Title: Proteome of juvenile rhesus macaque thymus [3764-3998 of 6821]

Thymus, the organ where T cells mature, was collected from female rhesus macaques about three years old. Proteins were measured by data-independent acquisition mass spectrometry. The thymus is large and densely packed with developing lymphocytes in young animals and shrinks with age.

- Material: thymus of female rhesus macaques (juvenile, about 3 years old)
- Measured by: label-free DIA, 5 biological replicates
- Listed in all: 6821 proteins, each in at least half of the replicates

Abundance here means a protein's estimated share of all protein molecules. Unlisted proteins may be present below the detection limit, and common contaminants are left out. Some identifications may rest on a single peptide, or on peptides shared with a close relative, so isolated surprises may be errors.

3764. EGK_18995, Armadillo repeat-containing protein 1 [G7MZG3]  8.3 ppm
3765. COMMD8, COMM domain containing 8 [A0A1D5Q369]  8.3 ppm
3766. USP3, Ubiquitin carboxyl-terminal hydrolase [A0A1D5QIX8]  8.3 ppm
3767. TRRAP, Transformation/transcription domain associated protein [A0A1D5QYK9]  8.3 ppm
3768. F7ERK5  8.3 ppm
3769. MPZ, Myelin protein P0 [F7DA08]  8.3 ppm, found in 4 of 5
3770. F7GVL8  8.3 ppm
3771. A0A1D5QEF1  8.2 ppm
3772. C3H7orf50, Chromosome 3 C7orf50 homolog [A0A1D5QIL1]  8.2 ppm
3773. FNBP4, Formin-binding protein 4 [H9FS05]  8.2 ppm
3774. A0A1D5Q3J7  8.2 ppm
3775. F6T7J4  8.2 ppm
3776. RBCK1, RANBP2-type and C3HC4-type zinc finger containing 1 [F7CKH7]  8.2 ppm
3777. APAF1, Apoptotic protease-activating factor 1 [F6U0K7]  8.2 ppm
3778. GGA3, Golgi associated, gamma adaptin ear containing, ARF binding protein 3 [A0A1D5R6S9]  8.2 ppm
3779. A0A1D5RJJ7  8.2 ppm
3780. SNAP23, Synaptosomal-associated protein [A0A1D5QYR9]  8.2 ppm
3781. MAPKAPK2, non-specific serine/threonine protein kinase [A0A1D5QDZ0]  8.2 ppm
3782. MSL1, Male-specific lethal 1 homolog [A0A1D5QI02]  8.2 ppm
3783. UBE2Q1, E2 ubiquitin-conjugating enzyme [F7CQS7]  8.2 ppm
3784. PYHIN1, Pyrin and HIN domain family member 1 [F7GG41]  8.2 ppm
3785. MRTO4, Ribosome assembly factor mrt4 [F7HJV5]  8.2 ppm
3786. F7HGX9  8.2 ppm
3787. MEMO1, Protein MEMO1 [A0A1D5QEW5]  8.2 ppm
3788. A0A1D5R0L4  8.2 ppm
3789. CLYBL, Citramalyl-CoA lyase, mitochondrial [F7ETT5]  8.2 ppm
3790. A0A1D5QQW2  8.2 ppm
3791. KLC4, Kinesin light chain [F7G101]  8.2 ppm
3792. GABPB1, GA-binding protein subunit beta-1 isoform gamma 1 [H9YZQ1]  8.2 ppm
3793. VIRMA, Vir like m6A methyltransferase associated [F7HTB4]  8.2 ppm
3794. EGK_01337, Integrator complex subunit 3 [G7MDS3]  8.2 ppm
3795. SGCD, Sarcoglycan delta [F6RNT8]  8.2 ppm
3796. EGK_13136, Transcription factor 25 [G7NQB0]  8.2 ppm
3797. EGK_19779, Serglycin [G7N2A6]  8.2 ppm
3798. PITPNM1, Membrane-associated phosphatidylinositol transfer protein 1 isoform a [F7H788]  8.1 ppm
3799. KCNA3, Potassium voltage-gated channel subfamily A member 3 [F6ZSH4]  8.1 ppm
3800. ITIH1, Inter-alpha-trypsin inhibitor heavy chain H1 [A0A1D5Q6N1]  8.1 ppm
3801. SFXN4, Sideroflexin-4 [H9FPQ8]  8.1 ppm
3802. EGK_08023, Sedoheptulokinase [G7NHV6]  8.1 ppm
3803. PDPR, Pyruvate dehydrogenase phosphatase regulatory subunit, mitochondrial [F6RY22]  8.1 ppm
3804. PLEKHG1, Pleckstrin homology and RhoGEF domain containing G1 [A0A1D5QHJ5]  8.1 ppm
3805. GPKOW, G-patch domain and KOW motifs-containing protein [F7D1Q6]  8.1 ppm
3806. PARP3, Poly [ADP-ribose] polymerase [F6ZFV9]  8.1 ppm
3807. F6WBG8  8.1 ppm
3808. EGK_07995, Esterase OVCA2 [G7NHT3]  8.1 ppm
3809. PFDN4, Prefoldin subunit 4 [A0A1D5RGY0]  8.1 ppm
3810. AAK1, AP2 associated kinase 1 [F7B725]  8.1 ppm
3811. GEMIN5, Gem-associated protein 5 [F7HTP5]  8.1 ppm
3812. LARP4B, La ribonucleoprotein 4B [A0A1D5QYJ6]  8.1 ppm
3813. SLK, non-specific serine/threonine protein kinase [F6PXX8]  8.1 ppm
3814. EGK_16010, Complement factor I [G7MTM3]  8.1 ppm
3815. F6RCA6  8.1 ppm
3816. A0A1D5RFB4  8.1 ppm
3817. MAML1, Mastermind like transcriptional coactivator 1 [A0A1D5RHB3]  8.1 ppm
3818. A0A1D5QR76  8 ppm
3819. ENPP4, Bis(5'-adenosyl)-triphosphatase ENPP4 [F7GTS7]  8 ppm
3820. SERPINF1, Serpin family F member 1 [F6ZGR2]  8 ppm
3821. CCDC70, Coiled-coil domain containing 70 [F6S5V0]  8 ppm
3822. A0A1D5Q6T1  8 ppm
3823. EGK_01228, Threonine--tRNA ligase, mitochondrial [G7MDH6]  8 ppm
3824. SCIN, Scinderin [F6T8Z7]  8 ppm, found in 4 of 5
3825. TSC22D3, TSC22 domain family protein 3 [F7GWP7]  8 ppm, found in 4 of 5
3826. EGK_11665, Collagen alpha-1(VII) chain [G7MIP9]  8 ppm
3827. SMUG1, Single-strand selective monofunctional uracil DNA glycosylase [F6PUL5]  8 ppm
3828. F6YUM0  8 ppm
3829. EGK_09503, Proteasome assembly chaperone 2 [G7NK83]  8 ppm
3830. ENAH, Protein enabled homolog [A0A1D5RDQ7]  8 ppm
3831. EGK_15245, Nesprin-1 [G7MQ38]  8 ppm
3832. EIF4EBP3, Eukaryotic translation initiation factor 4E binding protein 3 [F6ZH85]  8 ppm
3833. NELFCD, Negative elongation factor complex member C/D [A0A1D5RAZ2]  8 ppm
3834. ZMAT2, Zinc finger matrin-type protein 2 [F7GID5]  8 ppm
3835. RBM26, RNA-binding protein 26 [H9FYB9]  8 ppm
3836. BUD23, 18S rRNA (guanine-N(7))-methyltransferase [A0A1D5Q4C9]  8 ppm
3837. ASPSCR1, Tether containing UBX domain for GLUT4 [I2CYV5]  8 ppm
3838. UTP18, U3 small nucleolar RNA-associated protein 18 homolog [H9Z2X7]  8 ppm
3839. DCAF8, DDB1 and CUL4 associated factor 8 [A0A1D5Q9K3]  8 ppm
3840. EGK_13124, Mitochondrial inner membrane m-AAA protease component paraplegin [G7NQA0]  8 ppm
3841. F6VDM0  8 ppm
3842. A0A1D5RKV9  8 ppm
3843. RASSF5, Ras association domain-containing protein 5 [F7HC94]  8 ppm
3844. KIF4A, Chromosome-associated kinesin KIF4A [F6SF61]  8 ppm
3845. TIMP1, Metalloproteinase inhibitor 1 [H9FZ30]  8 ppm
3846. RAB27B, small monomeric GTPase [F7E4I1]  8 ppm
3847. FBXO3, F-box only protein 3 [A0A1D5QSZ2]  8 ppm
3848. F7HRQ7  8 ppm
3849. GALNT2, Polypeptide N-acetylgalactosaminyltransferase [A0A1D5RIQ7]  8 ppm
3850. EGK_21107, FAM50A/XAP5 C-terminal domain-containing protein [G7NSL9]  8 ppm
3851. PCK1, Phosphoenolpyruvate carboxykinase, cytosolic [GTP] [F6ZDT7]  8 ppm, found in 4 of 5
3852. A0A1D5QM15  8 ppm
3853. PGLYRP2, Peptidoglycan recognition protein 2 [F6YYJ9]  8 ppm, found in 4 of 5
3854. RAP2C, Ras-related protein Rap-2 [F6VPD5]  8 ppm
3855. FCER2, Fc epsilon receptor II [A0A1D5REX2]  8 ppm, found in 4 of 5
3856. EGK_02217, Laminin subunit alpha-5 [G7N495]  8 ppm
3857. TAF7, Transcription initiation factor TFIID subunit 7 [F6T3U2]  7.9 ppm
3858. EXOC1, Exocyst complex component 1 [F7F541]  7.9 ppm
3859. EGK_12662, HIRA-interacting protein 3 [G7NQJ0]  7.9 ppm
3860. ACTR10, Actin-related protein 10 [H9FX46]  7.9 ppm
3861. F7CM14  7.9 ppm
3862. MED15, Mediator of RNA polymerase II transcription subunit 15 [F6QGI0]  7.9 ppm
3863. EGK_10917, Serine/threonine-protein kinase VRK3 [G7NLQ9]  7.9 ppm
3864. A0A1D5QWJ8  7.9 ppm, found in 4 of 5
3865. SMAP1, Succinate dehydrogenase complex assembly factor 4 [F6TGS4]  7.9 ppm
3866. MPG, DNA-3-methyladenine glycosylase [A0A1D5Q2M4]  7.9 ppm
3867. A0A1D5Q567  7.9 ppm
3868. CLIC2, Chloride intracellular channel protein 2 [F6YUR9]  7.9 ppm
3869. DGKZ, Diacylglycerol kinase [A0A1D5QLC0]  7.9 ppm
3870. TFRC, Transferrin receptor protein 1 [I0FKY7]  7.9 ppm
3871. CDK5RAP3, CDK5 regulatory subunit-associated protein 3 [H9EVR2]  7.9 ppm
3872. DHX38, RNA helicase [F6Z0F9]  7.9 ppm
3873. FAM98A, Family with sequence similarity 98 member A [F7BNZ9]  7.9 ppm
3874. F7AS16  7.9 ppm
3875. F7HHU3  7.9 ppm
3876. MRPL53, Large ribosomal subunit protein mL53 [G7NAE4]  7.9 ppm
3877. NUCB1, Nucleobindin-1 [F6ZVE3]  7.9 ppm
3878. COMMD6, COMM domain-containing protein 6 [F7GXX0]  7.9 ppm
3879. ZFP91, E3 ubiquitin-protein ligase ZFP91 [F7HC65]  7.9 ppm
3880. TRMT10C, tRNA methyltransferase 10 homolog C [F7EUC5]  7.9 ppm
3881. HEXIM1, HEXIM P-TEFb complex subunit 1 [F7BGX2]  7.9 ppm
3882. PGGHG, Protein-glucosylgalactosylhydroxylysine glucosidase [A0A1D5Q064]  7.8 ppm
3883. KYAT3, Kynurenine--oxoglutarate transaminase 3 [F6UIB5]  7.8 ppm
3884. A0A1D5QVC7  7.8 ppm
3885. F6Y2W7, 60S ribosomal protein L7-like 1  7.8 ppm
3886. FMOD, Fibromodulin [F7FA56]  7.8 ppm
3887. NUDT9, ADP-ribose pyrophosphatase, mitochondrial [G7MTD1]  7.8 ppm
3888. GGACT, Gamma-glutamylaminecyclotransferase [F7GFS1]  7.8 ppm
3889. A0A1D5Q7L0  7.8 ppm
3890. MGME1, Mitochondrial genome maintenance exonuclease 1 [H9ZFD6]  7.8 ppm
3891. SMG8, Nonsense-mediated mRNA decay factor SMG8 [F7HS41]  7.8 ppm
3892. KLKB1, Plasma kallikrein [A0A1D5Q7U7]  7.8 ppm, found in 4 of 5
3893. BMI1, Polycomb complex protein BMI-1 [F6TEP3]  7.8 ppm
3894. PTPN18, protein-tyrosine-phosphatase [F6ZZ47]  7.8 ppm
3895. HS1BP3, HCLS1-binding protein 3 [H9EXH5]  7.8 ppm
3896. PKP4, Plakophilin 4 [F6PTU9]  7.8 ppm
3897. TRAPPC6B, Trafficking protein particle complex subunit 6B [A0A1D5Q1H0]  7.8 ppm
3898. STRN3, Striatin-3 [F7C5N3]  7.8 ppm
3899. NQO1, NAD(P)H dehydrogenase [quinone] 1 [A0A1D5QSF4]  7.8 ppm
3900. EGK_10696, IRG-type G domain-containing protein [G7NM81]  7.8 ppm
3901. CMC1, COX assembly mitochondrial protein [A0A1D5R8Q1]  7.8 ppm
3902. EGK_06042, Menin [G7NCH5]  7.8 ppm
3903. SBDS, Ribosome maturation protein SBDS [G7MP28]  7.8 ppm
3904. CAAP1, Caspase activity and apoptosis inhibitor 1 [F6W2I1]  7.8 ppm
3905. EOGT, EGF domain-specific O-linked N-acetylglucosamine transferase [F7FWV8]  7.8 ppm
3906. ZGPAT, Zinc finger CCCH-type with G patch domain-containing protein [F7GUR6]  7.8 ppm
3907. EGK_10893, Reticulocalbin-3 [G7NLP2]  7.8 ppm
3908. L2HGDH, L-2-hydroxyglutarate dehydrogenase, mitochondrial [F6SVX9]  7.8 ppm
3909. A0A1D5R7C2  7.8 ppm
3910. A0A1D5R7H0  7.8 ppm
3911. HPF1, Histone PARylation factor 1 [F6S3H7]  7.8 ppm
3912. RBM7, RNA-binding protein 7 [H9Z438]  7.8 ppm
3913. PLIN4, Perilipin 4 [F7FM35]  7.8 ppm
3914. SELENOT, Selenoprotein T [F6U3K0]  7.8 ppm
3915. PHIP, PH-interacting protein [H9FWE9]  7.8 ppm
3916. TIMM21, Mitochondrial import inner membrane translocase subunit Tim21 [F7FB39]  7.8 ppm
3917. SERPIND1, Heparin cofactor 2 [F6XIG8]  7.8 ppm
3918. LIG4, DNA ligase [G7NJL5]  7.8 ppm
3919. QRICH1, Glutamine rich 1 [H9FW80]  7.7 ppm
3920. DBT, Dihydrolipoamide acetyltransferase component of pyruvate dehydrogenase complex [A0A1D5R7T4]  7.7 ppm
3921. PTRHD1, peptidyl-tRNA hydrolase [F7ACR1]  7.7 ppm
3922. TLK2, non-specific serine/threonine protein kinase [F6U958]  7.7 ppm
3923. NOL6, Nucleolar protein 6 [F6X5T2]  7.7 ppm
3924. FAM76B, Protein FAM76B [F6WCU3]  7.7 ppm
3925. F7HMG3  7.7 ppm
3926. EGK_13191, 1-acyl-sn-glycerol-3-phosphate acyltransferase gamma [G7MMI0]  7.7 ppm
3927. A0A1D5QEG2  7.7 ppm
3928. COX20, Cytochrome c oxidase assembly protein COX20, mitochondrial [A0A1D5QVD5]  7.7 ppm
3929. RAD54L2, Helicase ARIP4 [A0A1D5Q8I1]  7.7 ppm
3930. F7A8N0  7.7 ppm
3931. GIT1, GIT ArfGAP 1 [A0A1D5QJ24]  7.7 ppm
3932. EGK_10359, SURP and G-patch domain containing 1 [G7NNG9]  7.7 ppm
3933. EGK_10250, Peptidoglycan recognition protein 2 [G7NM24]  7.7 ppm
3934. MED1, Mediator of RNA polymerase II transcription subunit 1 [F7E5Q9]  7.7 ppm
3935. PKLR, Pyruvate kinase [F7FI39]  7.7 ppm
3936. A0A1D5Q5I4  7.7 ppm
3937. A0A1D5RC33  7.7 ppm
3938. PHRF1, PHD and RING finger domain-containing protein 1 [A0A1D5QF78]  7.7 ppm
3939. TXNDC9, Thioredoxin domain-containing protein 9 [F6YEB0]  7.7 ppm
3940. A0A1D5R6M4  7.7 ppm
3941. A0A1D5R1H3  7.7 ppm
3942. QTRT2, Queuine tRNA-ribosyltransferase accessory subunit 2 [A0A1D5QKF6]  7.7 ppm
3943. RIF1, Telomere-associated protein RIF1 [F6U9Z7]  7.7 ppm
3944. UPF2, UPF2 regulator of nonsense mediated mRNA decay [F7HDY5]  7.7 ppm
3945. KMT2D, Histone-lysine N-methyltransferase 2D [A0A1D5QAZ5]  7.6 ppm
3946. GTF3C1, Ral transcription factor IIIC subunit 1 [F7HDU0]  7.6 ppm
3947. A0A1D5QBR1  7.6 ppm
3948. EGK_17197, G protein-coupled receptor kinase [G7MUG2]  7.6 ppm
3949. A0A1D5RGX4  7.6 ppm
3950. C2orf64, Cytochrome c oxidase assembly factor 5 [H9FV01]  7.6 ppm, found in 4 of 5
3951. H9FP71  7.6 ppm
3952. DHRS7B, Dehydrogenase/reductase SDR family member 7B [A0A1D5QKN8]  7.6 ppm
3953. VAC14, Protein VAC14 homolog [F6RXT2]  7.6 ppm
3954. A0A1D5QFW4  7.6 ppm
3955. IVNS1ABP, Influenza virus NS1A-binding protein [F6R585]  7.6 ppm
3956. CSNK1D, non-specific serine/threonine protein kinase [F6R620]  7.6 ppm
3957. A0A1D5R167  7.6 ppm
3958. YTHDF2, YTH domain-containing family protein [A0A1D5QRD2]  7.6 ppm
3959. A0A1D5QZU9  7.6 ppm
3960. ARID1B, AT-rich interactive domain-containing protein 1B isoform 2 [H9F685]  7.6 ppm
3961. F6QES9  7.6 ppm
3962. A0A1D5QAI4  7.6 ppm
3963. SPC25, Kinetochore protein SPC25 [F6SZE7]  7.6 ppm
3964. DNAJB2, DnaJ heat shock protein family (Hsp40) member B2 [F7H087]  7.6 ppm
3965. F7BM73  7.6 ppm
3966. UCKL1, Uridine-cytidine kinase [I0FIN0]  7.6 ppm
3967. A0A1D5Q4R0  7.6 ppm
3968. YTHDF1, YTH domain-containing family protein [F7FNP8]  7.6 ppm
3969. EGK_14585, Thymus-specific serine protease [G7MR59]  7.6 ppm
3970. SQSTM1, Sequestosome-1 [F7GSB8]  7.6 ppm
3971. COG2, Conserved oligomeric Golgi complex subunit 2 [F6TLS1]  7.6 ppm
3972. RPRD1A, Regulation of nuclear pre-mRNA domain-containing protein [F6ZWD4]  7.6 ppm
3973. PDK2, Protein-serine/threonine kinase [G7NHF8]  7.6 ppm
3974. EP400, E1A-binding protein p400 [F7F7Z2]  7.6 ppm
3975. MUTED, Biogenesis of lysosome-related organelles complex 1 subunit 5 [H9EWM3]  7.5 ppm
3976. EGK_20396, Uncharacterized protein [G7NT06]  7.5 ppm
3977. CD1A, CD1a [B9X0T4]  7.5 ppm
3978. DDX49, Probable ATP-dependent RNA helicase DDX49 [F7FF28]  7.5 ppm
3979. POLA2, DNA polymerase alpha subunit B [A0A1D5QNG5]  7.5 ppm
3980. WAPL, Wings apart-like protein homolog [F6ZUH3]  7.5 ppm
3981. ZNF143, Zinc finger protein 143 [A0A1D5QYJ1]  7.5 ppm
3982. A0A1D5Q0R1  7.5 ppm
3983. NDST1, N-deacetylase and N-sulfotransferase 1 [F6PL92]  7.5 ppm
3984. RNF40, E3 ubiquitin protein ligase [F7HL62]  7.5 ppm
3985. SRCAP, Snf2 related CREBBP activator protein [A0A1D5QIJ6]  7.5 ppm
3986. F6VD19  7.5 ppm
3987. ANK1, Ankyrin-1 [F7G874]  7.5 ppm
3988. CHAMP1, Chromosome alignment-maintaining phosphoprotein 1 [G7NJP8]  7.5 ppm
3989. BCS1L, Mitochondrial chaperone BCS1 [F7HF82]  7.5 ppm
3990. PTPMT1, Phosphatidylglycerophosphatase and protein-tyrosine phosphatase 1 [F6ZLY2]  7.5 ppm
3991. EGK_05810, Interferon-inducible protein 9-27 [G7NBC5]  7.5 ppm
3992. BPTF, Bromodomain PHD finger transcription factor [F6ZW60]  7.5 ppm
3993. HMCES, Abasic site processing protein HMCES [A0A1D5RJG4]  7.5 ppm
3994. EGK_21557, Ig-like domain-containing protein [G8F1Z7]  7.5 ppm, found in 4 of 5
3995. A0A1D5RD63  7.5 ppm
3996. F7GWD3  7.5 ppm
3997. F6YLF6  7.5 ppm
3998. TSC22D2, TSC22 domain family member 2 [G7MJI6]  7.5 ppm